== ATP6V1B2 (Vacuolar proton pump subunit B) in Chlorocebus sabaeus ==

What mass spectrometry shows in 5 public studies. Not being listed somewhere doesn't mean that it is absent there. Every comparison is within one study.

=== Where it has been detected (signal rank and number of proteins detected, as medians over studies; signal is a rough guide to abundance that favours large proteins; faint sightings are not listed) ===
COS-7 cells	rank 870 of 7900 (1 study)
Vero E6 cells (Chlorocebus sabaeus with Severe acute respiratory syndrome coronavirus 2)	rank 690 of 4300 (4 studies, 340 to 1900)
Vero E6 cells	rank 850 of 5100 (2 studies, 590 to 1100)